Title: H2AC8 (Histone H2B) in Equus caballus

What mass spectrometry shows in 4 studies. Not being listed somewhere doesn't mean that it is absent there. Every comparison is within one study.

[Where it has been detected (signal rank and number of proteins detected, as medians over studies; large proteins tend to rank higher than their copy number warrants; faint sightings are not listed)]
endometrium	rank 13 of 2000 (1 study)
synovial fluid	rank 150 of 670 (1 study)
seminal plasma	rank 280 of 550 (1 study)

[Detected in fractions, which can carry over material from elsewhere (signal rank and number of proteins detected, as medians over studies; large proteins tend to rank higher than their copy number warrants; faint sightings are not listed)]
superficial digital flexor tendon, interfascicular matrix	rank 31 of 370 (1 study)
superficial digital flexor tendon, fascicles	rank 30 of 230 (1 study)